Proteins in the culture supernatant of untreated human U937 cells [1-209 of 2098]

Medium was collected from U937 human myeloid cells left untreated for 3 hours. Cells were removed by low-speed centrifugation, and debris was removed by 0.22 micrometre filtration, before the released proteins were digested and measured. This is the baseline for protein release from cells driven into apoptosis or necroptosis.

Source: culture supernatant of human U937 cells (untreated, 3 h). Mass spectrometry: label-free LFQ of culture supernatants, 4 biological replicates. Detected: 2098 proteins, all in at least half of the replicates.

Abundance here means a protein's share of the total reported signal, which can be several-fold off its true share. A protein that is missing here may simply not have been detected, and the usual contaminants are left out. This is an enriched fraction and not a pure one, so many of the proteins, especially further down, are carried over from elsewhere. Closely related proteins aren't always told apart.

gene_name	protein_name	amount (%)	found_in	usual_location
ACTG1	Actin, cytoplasmic 2	3.4	4/4	cytoplasm and cytoskeleton
ENO1	Alpha-enolase	2.9	4/4	cytoplasm and cell membrane
HSP90AB1	Heat shock protein HSP 90-beta	2.6	4/4	cytoplasm and melanosome
PKM	Pyruvate kinase PKM	1.8	4/4	cytoplasm and nucleus
TMSB4X	Thymosin beta-4	1.8	4/4	cytoplasm and cytoskeleton
ALDOA	Fructose-bisphosphate aldolase A	1.8	4/4	cytoplasm and myofibril
MSN	Moesin	1.6	4/4	cell membrane and cytoplasm
PGK1	Phosphoglycerate kinase 1	1.5	4/4	cytoplasm and cytosol
EEF2	Elongation factor 2	1.4	4/4	cytoplasm and nucleus
GPI	Glucose-6-phosphate isomerase	1.4	4/4	cytoplasm and secreted
GAPDH	Glyceraldehyde-3-phosphate dehydrogenase	1.4	4/4	cytoplasm and cytosol
HSPA8	Heat shock cognate 71 kDa protein	1.2	4/4	cytoplasm and melanosome
LCP1	Plastin-2	0.94	4/4	cytoplasm and cytoskeleton
PTMA	Prothymosin alpha	0.85	4/4	nucleus
FLNA	Filamin-A	0.85	4/4	cytoplasm and cell cortex
TKT	Transketolase	0.83	4/4	
PPIA	Peptidyl-prolyl cis-trans isomerase A	0.81	4/4	cytoplasm and secreted
PFN1	Profilin-1	0.8	4/4	cytoplasm and cytoskeleton
CFL1	Cofilin-1	0.78	4/4	nucleus and cytoplasm
LDHA	L-lactate dehydrogenase A chain	0.74	4/4	cytoplasm
GLO1	Lactoylglutathione lyase	0.69	4/4	
EEF1A1/EEF1A1P5	Elongation factor 1-alpha 1	0.69	4/4	cytoplasm and nucleus
TUBB4B	Tubulin beta-4B chain	0.69	4/4	cytoplasm and cytoskeleton
YWHAZ	14-3-3 protein zeta/delta	0.68	4/4	cytoplasm and melanosome
P4HB	Protein disulfide-isomerase	0.65	4/4	endoplasmic reticulum and melanosome
ARHGDIB	Rho GDP-dissociation inhibitor 2	0.65	4/4	cytoplasm and cytosol
TPI1	Triosephosphate isomerase	0.64	4/4	cytoplasm
TUBA1B	Tubulin alpha-1B chain	0.62	4/4	cytoplasm and cytoskeleton
LDHB	L-lactate dehydrogenase B chain	0.61	4/4	cytoplasm and mitochondrion
TAGLN2	Transgelin-2	0.6	4/4	
YWHAE	14-3-3 protein epsilon	0.54	4/4	nucleus and cytoplasm
LGALS1	Galectin-1	0.54	4/4	secreted and extracellular space
PRDX1	Peroxiredoxin-1	0.51	4/4	cytoplasm and melanosome
CLIC1	Chloride intracellular channel protein 1	0.5	4/4	nucleus and cytoplasm
CORO1A	Coronin-1A	0.5	4/4	cytoplasm and cytoskeleton
MYH9	Myosin-9	0.49	4/4	cytoplasm and cytoskeleton
HSP90AA1	Heat shock protein HSP 90-alpha	0.46	4/4	nucleus and cytoplasm
RPS27A	Ubiquitin-ribosomal protein eS31 fusion protein	0.45	4/4	cytoplasm and nucleus
B2M	Beta-2-microglobulin	0.44	4/4	secreted and cell surface
ACTN4	Alpha-actinin-4	0.43	4/4	nucleus and cytoplasm
FABP5	Fatty acid-binding protein 5	0.42	4/4	cytoplasm and nucleus
UBA1	Ubiquitin-like modifier-activating enzyme 1	0.41	4/4	cytoplasm and mitochondrion
MDH1	Malate dehydrogenase, cytoplasmic	0.41	4/4	cytoplasm and cytosol
YWHAG	14-3-3 protein gamma	0.4	4/4	cytoplasm and cytosol
CCT8	T-complex protein 1 subunit theta	0.4	4/4	cytoplasm and cytoskeleton
HSPD1	60 kDa heat shock protein, mitochondrial	0.39	4/4	mitochondrion
CAPG	Macrophage-capping protein	0.38	4/4	nucleus and cytoplasm
TUBB	Tubulin beta chain	0.37	4/4	cytoplasm and cytoskeleton
NME2	Nucleoside diphosphate kinase B	0.37	4/4	cytoplasm and cell projection
NCL	Nucleolin	0.36	4/4	nucleus and nucleolus
CAP1	Adenylyl cyclase-associated protein 1	0.34	4/4	cell membrane
PDIA3	Protein disulfide-isomerase A3	0.34	4/4	endoplasmic reticulum and melanosome
PARK7	Parkinson disease protein 7	0.33	4/4	cell membrane and cytoplasm
HNRNPA2B1	Heterogeneous nuclear ribonucleoproteins A2/B1	0.33	4/4	nucleus and nucleoplasm
GDI2	Rab GDP dissociation inhibitor beta	0.32	4/4	cytoplasm and membrane
CCT2	T-complex protein 1 subunit beta	0.31	4/4	cytoplasm
ANXA6	Annexin A6	0.3	4/4	cytoplasm and melanosome
CCT5	T-complex protein 1 subunit epsilon	0.3	4/4	cytoplasm and cytoskeleton
H2BC12/H2BC4/H2BC12L	Histone H2B type 1-K	0.3	4/4	nucleus and chromosome
TXN	Thioredoxin	0.29	4/4	nucleus and cytoplasm
TPM4	Tropomyosin alpha-4 chain	0.29	4/4	cytoplasm and cytoskeleton
GSTP1	Glutathione S-transferase P	0.29	4/4	cytoplasm and mitochondrion
YWHAB	14-3-3 protein beta/alpha	0.28	4/4	cytoplasm and melanosome
GSTO1	Glutathione S-transferase omega-1	0.26	4/4	cytoplasm and cytosol
DUT	Deoxyuridine 5'-triphosphate nucleotidohydrolase, mitochondrial	0.26	4/4	nucleus and mitochondrion
NPM1	Nucleophosmin	0.26	4/4	nucleus and nucleolus
SERPINB1	Leukocyte elastase inhibitor	0.26	4/4	secreted and cytoplasm
PA2G4	Proliferation-associated protein 2G4	0.25	4/4	cytoplasm and nucleus
STMN1	Stathmin	0.25	4/4	cytoplasm and cytoskeleton
VCP	Transitional endoplasmic reticulum ATPase	0.25	4/4	cytoplasm and cytosol
PGAM1	Phosphoglycerate mutase 1	0.24	4/4	
TCP1	T-complex protein 1 subunit alpha	0.24	4/4	cytoplasm and cytosol
YWHAQ	14-3-3 protein theta	0.24	4/4	cytoplasm
CALM1	Calmodulin	0.24	4/4	
AHCY	Adenosylhomocysteinase	0.24	4/4	cytoplasm and melanosome
RNH1	Ribonuclease inhibitor	0.24	4/4	cytoplasm and nucleus
PGD	6-phosphogluconate dehydrogenase, decarboxylating	0.24	4/4	cytoplasm
PCNA	Proliferating cell nuclear antigen	0.23	4/4	nucleus
RPS12	Small ribosomal subunit protein eS12	0.23	4/4	cytoplasm and nucleus
CCT3	T-complex protein 1 subunit gamma	0.22	4/4	cytoplasm
CALR	Calreticulin	0.22	4/4	endoplasmic reticulum and cytoplasm
EEF1D	Elongation factor 1-delta	0.22	4/4	nucleus
RPL6	Large ribosomal subunit protein eL6	0.22	4/4	cytoplasm and cytosol
FASN	Fatty acid synthase	0.22	4/4	cytoplasm and melanosome
RAN	GTP-binding nuclear protein Ran	0.21	4/4	nucleus and cytoplasm
SSB	Lupus La protein	0.21	4/4	nucleus
EIF4A1	Eukaryotic initiation factor 4A-I	0.21	4/4	cytoplasm and perinuclear region
RPSA	Small ribosomal subunit protein uS2	0.21	4/4	cell membrane and cytoplasm
RPS3A	Small ribosomal subunit protein eS1	0.2	4/4	cytoplasm and nucleus
HNRNPK	Heterogeneous nuclear ribonucleoprotein K	0.2	4/4	cytoplasm and nucleus
RPLP1	Large ribosomal subunit protein P1	0.2	4/4	
ANP32A	Acidic leucine-rich nuclear phosphoprotein 32 family member A	0.2	4/4	nucleus and cytoplasm
HSPE1	10 kDa heat shock protein, mitochondrial	0.2	4/4	mitochondrion
IDH1	Isocitrate dehydrogenase [NADP] cytoplasmic	0.2	4/4	cytoplasm and cytosol
CCT7	T-complex protein 1 subunit eta	0.2	4/4	cytoplasm
WDR1	WD repeat-containing protein 1	0.19	4/4	cytoplasm and cytoskeleton
ATIC	Bifunctional purine biosynthesis protein ATIC	0.19	4/4	cytoplasm and cytosol
PPIB	Peptidyl-prolyl cis-trans isomerase B	0.19	4/4	virion and endoplasmic reticulum
ESD	S-formylglutathione hydrolase	0.19	4/4	cytoplasm and cytoplasmic vesicle
TLN1	Talin-1	0.19	4/4	cell projection and ruffle membrane
CLTC	Clathrin heavy chain 1	0.19	4/4	cytoplasmic vesicle membrane and membrane
HNRNPA1/HNRNPA1L2	Heterogeneous nuclear ribonucleoprotein A1	0.18	4/4	nucleus and cytoplasm
SND1	Staphylococcal nuclease domain-containing protein 1	0.18	4/4	cytoplasm and nucleus
CTSG	Cathepsin G	0.18	4/4	cell membrane and cytoplasmic granule
TALDO1	Transaldolase	0.18	4/4	nucleus and cytoplasm
YARS1	Tyrosine--tRNA ligase, cytoplasmic	0.18	4/4	cytoplasm and nucleus
RPS8	Small ribosomal subunit protein eS8	0.18	4/4	cytoplasm and membrane
HSPA5	Endoplasmic reticulum chaperone BiP	0.18	4/4	endoplasmic reticulum and melanosome
LMNA	Prelamin-A/C	0.18	4/4	nucleus and nucleoplasm
HSPH1	Heat shock protein 105 kDa	0.18	4/4	cytoplasm
PRDX6	Peroxiredoxin-6	0.18	4/4	cytoplasm and lysosome
EEF1G	Elongation factor 1-gamma	0.18	4/4	
MTHFD1	C-1-tetrahydrofolate synthase, cytoplasmic	0.17	4/4	cytoplasm
TPT1	Translationally-controlled tumor protein	0.17	4/4	cytoplasm
NASP	Nuclear autoantigenic sperm protein	0.17	4/4	cytoplasm and nucleus
S100A11	Protein S100-A11	0.17	4/4	cytoplasm and nucleus
RPL7A	Large ribosomal subunit protein eL8	0.17	4/4	cytoplasm
AKR1A1	Aldo-keto reductase family 1 member A1	0.17	4/4	cytoplasm and cytosol
CAPZA1	F-actin-capping protein subunit alpha-1	0.17	4/4	cytoplasm and cytoskeleton
PNP	Purine nucleoside phosphorylase	0.17	4/4	cytoplasm
H1-3	Histone H1.3	0.16	4/4	nucleus and chromosome
HSPA1B/HSPA1A	Heat shock 70 kDa protein 1B	0.16	4/4	cytoplasm and cytoskeleton
RACK1	Small ribosomal subunit protein RACK1	0.16	4/4	cell membrane and cytoplasm
ACTN1	Alpha-actinin-1	0.16	4/4	cytoplasm and cytoskeleton
CCT6A	T-complex protein 1 subunit zeta	0.16	4/4	cytoplasm
FKBP5	Peptidyl-prolyl cis-trans isomerase FKBP5	0.16	4/4	cytoplasm and nucleus
RPL4	Large ribosomal subunit protein uL4	0.16	4/4	cytoplasm
RPS3	Small ribosomal subunit protein uS3	0.16	4/4	cytoplasm and nucleus
NUDC	Nuclear migration protein nudC	0.16	4/4	cytoplasm and cytoskeleton
PHGDH	D-3-phosphoglycerate dehydrogenase	0.16	4/4	
FKBP4	Peptidyl-prolyl cis-trans isomerase FKBP4	0.16	4/4	cytoplasm and cytosol
RPLP2	Large ribosomal subunit protein P2	0.16	4/4	
STIP1	Stress-induced-phosphoprotein 1	0.16	4/4	cytoplasm and nucleus
SRGN	Serglycin	0.15	4/4	cytoplasmic granule and cytolytic granule
PABPC1/PABPC3	Polyadenylate-binding protein 1	0.15	4/4	cytoplasm and stress granule
OLA1	Obg-like ATPase 1	0.15	4/4	cytoplasm and nucleus
PCBP1	Poly(rC)-binding protein 1	0.15	4/4	nucleus and cytoplasm
HDGF	Hepatoma-derived growth factor	0.15	4/4	nucleus and cytoplasm
SF3A2	Splicing factor 3A subunit 2	0.15	4/4	nucleus
RPS18	Small ribosomal subunit protein uS13	0.15	4/4	cytoplasm
ACTR3	Actin-related protein 3	0.15	4/4	cytoplasm and cytoskeleton
EPRS1	Bifunctional glutamate/proline--tRNA ligase	0.15	4/4	cytoplasm and cytosol
PEBP1	Phosphatidylethanolamine-binding protein 1	0.14	4/4	cytoplasm
CCT4	T-complex protein 1 subunit delta	0.14	4/4	cytoplasm and melanosome
MYL6	Myosin light polypeptide 6	0.14	4/4	
ARHGDIA	Rho GDP-dissociation inhibitor 1	0.14	4/4	cytoplasm
PDCD6IP	Programmed cell death 6-interacting protein	0.14	4/4	cytoplasm and cytosol
MDH2	Malate dehydrogenase, mitochondrial	0.14	4/4	mitochondrion
RPS4X	Small ribosomal subunit protein eS4, X isoform	0.14	4/4	cytoplasm and nucleus
HSPA6/HSPA7	Heat shock 70 kDa protein 6	0.14	3/4	
HSPB1	Heat shock protein beta-1	0.14	4/4	cytoplasm and nucleus
DARS1	Aspartate--tRNA ligase, cytoplasmic	0.14	4/4	cytoplasm and cytosol
RPS2	Small ribosomal subunit protein uS5	0.13	4/4	cytoplasm and nucleus
SERBP1	SERPINE1 mRNA-binding protein 1	0.13	4/4	cytoplasm and nucleus
RPL5	Large ribosomal subunit protein uL18	0.13	4/4	cytoplasm and nucleus
YBX1	Y-box-binding protein 1	0.13	4/4	cytoplasm and nucleus
AK2	Adenylate kinase 2, mitochondrial	0.13	4/4	mitochondrion
TBCA	Tubulin-specific chaperone A	0.13	4/4	cytoplasm and cytoskeleton
TPP2	Tripeptidyl-peptidase 2	0.13	4/4	cytoplasm and nucleus
H4C1	Histone H4	0.13	4/4	nucleus and chromosome
EIF2S3	Eukaryotic translation initiation factor 2 subunit 3	0.13	4/4	cytoplasm and cytosol
S100A6	Protein S100-A6	0.13	4/4	nucleus and cytoplasm
RPLP0/RPLP0P6	Large ribosomal subunit protein uL10	0.13	4/4	nucleus and cytoplasm
HNRNPC	Heterogeneous nuclear ribonucleoproteins C1/C2	0.13	4/4	nucleus
YWHAH	14-3-3 protein eta	0.12	4/4	
PYGL	Glycogen phosphorylase, liver form	0.12	4/4	cytoplasm and cytosol
CTSD	Cathepsin D	0.12	4/4	lysosome and melanosome
CSTB	Cystatin-B	0.12	4/4	cytoplasm and nucleus
ANXA2/ANXA2P2	Annexin A2	0.12	4/4	secreted and extracellular space
CST3	Cystatin-C	0.12	4/4	secreted
RPL7	Large ribosomal subunit protein uL30	0.12	4/4	cytoplasm
ARPC1B	Actin-related protein 2/3 complex subunit 1B	0.12	4/4	cytoplasm and cytoskeleton
RPS19	Small ribosomal subunit protein eS19	0.12	4/4	cytoplasm and nucleus
VIM	Vimentin	0.12	4/4	cytoplasm and cytoskeleton
HSPA9	Stress-70 protein, mitochondrial	0.12	4/4	mitochondrion and nucleus
NME1	Nucleoside diphosphate kinase A	0.12	4/4	cytoplasm and nucleus
MCM6	DNA replication licensing factor MCM6	0.11	4/4	nucleus and chromosome
CNDP2	Cytosolic non-specific dipeptidase	0.11	4/4	cytoplasm
GART	Trifunctional purine biosynthetic protein adenosine-3	0.11	4/4	
PLEK	Pleckstrin	0.11	4/4	
RPL23A	Large ribosomal subunit protein uL23	0.11	4/4	cytoplasm and nucleus
SORD	Sorbitol dehydrogenase	0.11	4/4	mitochondrion and cell projection
HNRNPD	Heterogeneous nuclear ribonucleoprotein D0	0.11	4/4	nucleus and cytoplasm
DDB1	DNA damage-binding protein 1	0.11	4/4	cytoplasm and nucleus
CAT	Catalase	0.11	4/4	peroxisome
TPM3	Tropomyosin alpha-3 chain	0.11	4/4	cytoplasm and cytoskeleton
RPS14	Small ribosomal subunit protein uS11	0.11	4/4	cytoplasm and nucleus
VCL	Vinculin	0.11	4/4	cell membrane and cell junction
PAICS	Bifunctional phosphoribosylaminoimidazole carboxylase/phosphoribosylaminoimidazole succinocarboxamide synthetase	0.11	4/4	
ACLY	ATP-citrate synthase	0.11	4/4	cytoplasm and cytosol
IQGAP1	Ras GTPase-activating-like protein IQGAP1	0.11	4/4	cell membrane and nucleus
GARS1	Glycine--tRNA ligase	0.11	4/4	cytoplasm and cell projection
HNRNPU	Heterogeneous nuclear ribonucleoprotein U	0.11	4/4	nucleus and chromosome
HSP90B1	Endoplasmin	0.11	4/4	endoplasmic reticulum and sarcoplasmic reticulum lumen
CAPZB	F-actin-capping protein subunit beta	0.1	4/4	cytoplasm and cytoskeleton
H2AC18/H2AC20	Histone H2A type 2-A	0.1	4/4	nucleus and chromosome
ARPC2	Actin-related protein 2/3 complex subunit 2	0.1	4/4	cytoplasm and cytoskeleton
PLEC	Plectin	0.1	4/4	cytoplasm and cytoskeleton
ACTR2	Actin-related protein 2	0.1	4/4	cytoplasm and cytoskeleton
CAD	Multifunctional protein CAD	0.1	4/4	cytoplasm and nucleus
KPNB1	Importin subunit beta-1	0.1	4/4	cytoplasm and nucleus
RPL10A	Large ribosomal subunit protein uL1	0.1	4/4	cytoplasm
ACAT2	Acetyl-CoA acetyltransferase, cytosolic	0.1	4/4	cytoplasm and cytosol
SET/SETSIP	Protein SET	0.1	4/4	cytoplasm and cytosol
RPL8	Large ribosomal subunit protein uL2	0.1	4/4	cytoplasm
PSME1	Proteasome activator complex subunit 1	0.1	4/4	
PTGES3	Prostaglandin E synthase 3	0.099	4/4	cytoplasm
CACYBP	Calcyclin-binding protein	0.098	4/4	nucleus and cytoplasm
ARPC3	Actin-related protein 2/3 complex subunit 3	0.098	4/4	cytoplasm and cytoskeleton

Even without treatment, the supernatant is dominated by abundant intracellular proteins such as actin, glycolytic enzymes, HSP90 and thymosin beta-4. These most likely come from the small fraction of cells that die or leak in any culture. Beta-2-microglobulin, a shed protein, and galectin-1, which is released by an unconventional route, are also present.